# MSH1 – DNA mismatch repair protein MSH1, mitochondrial, Saccharomyces cerevisiae [P25846]

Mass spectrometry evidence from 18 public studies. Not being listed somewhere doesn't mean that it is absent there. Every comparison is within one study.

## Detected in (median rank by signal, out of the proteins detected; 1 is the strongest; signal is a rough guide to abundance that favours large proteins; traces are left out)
* cultured cells  no. 1900 of 3700 (9 studies, middle half 1700 to 2300)

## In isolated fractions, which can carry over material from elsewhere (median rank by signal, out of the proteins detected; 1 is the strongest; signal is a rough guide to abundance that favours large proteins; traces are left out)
* cultured cells, chromatin  no. 1000 of 4300 (2 studies, 970 to 1000)

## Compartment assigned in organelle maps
* mitochondrion  yeast cells

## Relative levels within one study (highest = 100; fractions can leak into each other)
* fractions of cultured cells: 3,000 g pellet 100, 1,000 g pellet 74, 6,000 g pellet 12

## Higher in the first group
* 2 h recovery vs YPE growth, wild type — Saccharomyces cerevisiae cells — 2.3-fold (n=3)
* oleate vs glucose as carbon source — whole cells of Saccharomyces cerevisiae strain BY4741 — 1.8-fold (n=4)

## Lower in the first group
* tunicamycin (4 h) vs untreated — wild-type Saccharomyces cerevisiae cells grown in SCD medium — 1.7-fold (n=4)
* nitrogen limitation (C/N 30) vs carbon limitation — Saccharomyces cerevisiae chemostat cultures at dilution rate 0.2 per hour — 1.6-fold (n=2)
* nitrogen limitation (C/N 50) vs carbon limitation — Saccharomyces cerevisiae chemostat cultures at dilution rate 0.2 per hour — 2.1-fold (n=2)
* nitrogen limitation (C/N 115) vs carbon limitation — Saccharomyces cerevisiae chemostat cultures at dilution rate 0.2 per hour — 2.6-fold (n=2)
* prior heat shock vs no heat shock, 1 h glucose starvation — haploid Saccharomyces cerevisiae cells grown in SCD medium — 1.6-fold (n=4)
* 37 °C vs 23 °C in wild type — mitochondria isolated from Saccharomyces cerevisiae YPH499 cells — 2.2-fold (n=4)

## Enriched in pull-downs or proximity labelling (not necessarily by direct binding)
* Mcm4-GFP pull-down vs untagged control, both with MMS — GFP-trap pull-downs from Saccharomyces cerevisiae W303 cells — quantified only in Mcm4-GFP, MMS (n=3)